# Anionic metabolites in mouse C2C12 muscle cells carrying an inactive FOXO1-ER fusion

Mouse C2C12 muscle cells expressing FOXO1 fused to a tamoxifen-responsive estrogen receptor domain were treated with vehicle only, so the FOXO1 fusion stays inactive. The cells were harvested two days after confluence plus a further 24 h of culture. Polar extracts were analysed by capillary electrophoresis–mass spectrometry in negative mode, which detects organic acids, sugar phosphates and nucleotides.

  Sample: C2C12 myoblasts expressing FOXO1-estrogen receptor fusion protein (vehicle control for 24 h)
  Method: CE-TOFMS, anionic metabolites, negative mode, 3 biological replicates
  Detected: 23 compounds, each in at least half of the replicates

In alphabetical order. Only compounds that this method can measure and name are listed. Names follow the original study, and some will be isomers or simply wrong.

Compound	Detected in
2-Oxoglutaric acid	3/3
4-Methyl-2-oxovaleric acid or 3-Methyl-2-oxovaleric acid	3/3
5-Oxoproline	3/3
ADP	3/3
ATP	3/3
cis-Aconitic acid	3/3
Citric acid	3/3
CTP	3/3
Dihydroxyacetone phosphate	2/3
Fructose 1,6-bisphosphate	3/3
Gluconic acid	3/3
Lactic acid	3/3
Lauric acid	2/3
Malic acid	3/3
myo-Inositol 1-phosphate or myo-Inositol 3-phosphate	3/3
NAD+	3/3
Pantothenic acid	3/3
Phosphocreatine	3/3
Threonic acid	3/3
UDP-galactose or UDP-glucose	3/3
UDP-glucuronic acid	3/3
UDP-N-acetylglucosamine or UDP-N-acetylgalactosamine	3/3
UTP	3/3

Glycolytic intermediates (dihydroxyacetone phosphate, fructose 1,6-bisphosphate, lactate) sit alongside citric acid cycle acids such as citrate, cis-aconitate, 2-oxoglutarate and malate. Energy carriers are represented by ATP, ADP, NAD+ and phosphocreatine, the muscle phosphagen. Several UDP-sugars used in glycosylation and glycogen synthesis are also detected.